**ams1 – Alpha-mannosidase in Schizosaccharomyces pombe**

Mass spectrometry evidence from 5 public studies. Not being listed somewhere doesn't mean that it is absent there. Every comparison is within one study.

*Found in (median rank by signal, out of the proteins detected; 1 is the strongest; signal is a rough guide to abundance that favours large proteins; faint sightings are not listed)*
  cultured cells | no. 1000 of 2400 (3 studies, 940 to 1500)

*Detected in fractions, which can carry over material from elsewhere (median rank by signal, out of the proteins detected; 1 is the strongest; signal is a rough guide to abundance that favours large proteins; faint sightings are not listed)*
  cultured cells, culture medium | no. 560 of 2800 (1 study)

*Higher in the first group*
  phosphate-free medium for 4 h vs before starvation [Schizosaccharomyces pombe whole-cell lysates]: 1.9-fold
  phosphate-free medium for 8 h vs before starvation [Schizosaccharomyces pombe whole-cell lysates]: 3.3-fold
  phosphate-free medium for 12 h vs before starvation [Schizosaccharomyces pombe whole-cell lysates]: 4.1-fold
  phosphate-free medium for 24 h vs before starvation [Schizosaccharomyces pombe whole-cell lysates]: 5.8-fold

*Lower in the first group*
  thiamine (5 h, slp1 repression) vs 0 h [fission yeast p41-nmt1:slp1 cells grown in EMM]: 1.8-fold (n=4)
  thiamine (6 h, slp1 repression) vs 0 h [fission yeast p41-nmt1:slp1 cells grown in EMM]: 1.8-fold (n=4)